**Caenorhabditis elegans F25G6.8 – Signal recognition particle 14 kDa protein [O16927]**

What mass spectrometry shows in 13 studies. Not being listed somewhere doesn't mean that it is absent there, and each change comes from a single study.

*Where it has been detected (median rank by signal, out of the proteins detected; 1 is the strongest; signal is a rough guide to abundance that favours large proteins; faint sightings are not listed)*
whole organism: rank 1400 of 5100 (3 studies, 1000 to 2800)
whole body: rank 1600 of 5200 (5 studies, 1100 to 2300)
larva: rank 1300 of 3300 (1 study)
dauer larva: rank 1400 of 3100 (1 study)
whole animal: rank 1800 of 4700 (2 studies, 1800 to 1900)
L4 larva: rank 2100 of 6000 (1 study)
young adult: rank 2600 of 4900 (1 study)

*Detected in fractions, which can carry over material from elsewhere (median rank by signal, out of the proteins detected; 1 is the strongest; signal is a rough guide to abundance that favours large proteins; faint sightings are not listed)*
L4 larva, mitochondria: rank 1600 of 5900 (1 study)

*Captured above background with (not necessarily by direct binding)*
Sip1 pull-down vs pre-immune serum control, at 20 °C — antiserum co-immunoprecipitations from lysate of mixed-stage Caenorhabditis elegans worms — quantified only in Sip1 20 °C (n=3)